== Caffeic acid sulfate ==

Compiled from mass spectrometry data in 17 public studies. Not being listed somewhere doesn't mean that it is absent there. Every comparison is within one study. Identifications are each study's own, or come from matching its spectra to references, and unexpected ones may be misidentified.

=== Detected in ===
  blood plasma (Homo sapiens): 6 studies
  blood plasma (Mus musculus): 3 studies
  urine (Homo sapiens): 2 studies
  cecal contents (Mus musculus): 2 studies
  cecal contents (Mus musculus with Clostridioides difficile): 1 study
  feces (Mus musculus): 1 study
  blood plasma (Mus musculus with Plasmodium chabaudi): 1 study
  cecum (Mus musculus with Escherichia coli): 1 study
  blood serum (Mus musculus): 1 study
  colon mucosa (Mus musculus): 1 study
  blood plasma (Rattus norvegicus): 1 study
  feces (microbial community with Homo sapiens): 1 study

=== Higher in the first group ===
  db/db diabetic vs db/m control, both at night (ZT17) [EDTA blood plasma of 10-month-old male db/db mice vs EDTA blood plasma of 10-month-old male db/m mice]: 2.1-fold (n=3)
  amoxicillin vs vehicle [luminal contents of the cecum of C57BL/6 mice]: 120-fold (n=6)
  amoxicillin vs vehicle [luminal contents of the colon of C57BL/6 mice]: 84-fold (n=5)
  amoxicillin vs vehicle [luminal contents of the distal small intestine of C57BL/6 mice]: 3.3-fold (n=6)
  amoxicillin vs vehicle [luminal contents of the mid small intestine of C57BL/6 mice]: 3.4-fold (n=6)

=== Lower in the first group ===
  30 h after C. difficile challenge vs before challenge [cecal content of cefoperazone-treated adult C57BL/6 mice]: 3.1-fold (n=7)